**crtap, Cartilage associated protein, Danio rerio**

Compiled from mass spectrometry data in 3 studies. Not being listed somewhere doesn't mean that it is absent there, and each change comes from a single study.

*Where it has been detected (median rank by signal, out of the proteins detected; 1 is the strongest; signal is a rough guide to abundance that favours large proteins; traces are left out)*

* larva | no. 760 of 1300 (1 study)
* larval trunk | no. 1900 of 5700 (1 study)
* PAC2 cells | no. 2600 of 6400 (1 study)

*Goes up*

* day 14 (stationary phase) vs day 8 (exponential phase) — zebrafish PAC2 embryonic cell line cultured cells — 1.9-fold (n=4)
* day 28 (late stationary phase) vs day 4 (early exponential phase) — zebrafish PAC2 embryonic cell line cultured cells — 3-fold (n=3)
* day 18 (early stationary phase) vs day 7 (mid-exponential phase) — zebrafish PAC2 embryonic cell line cultured cells — 2.2-fold (n=3)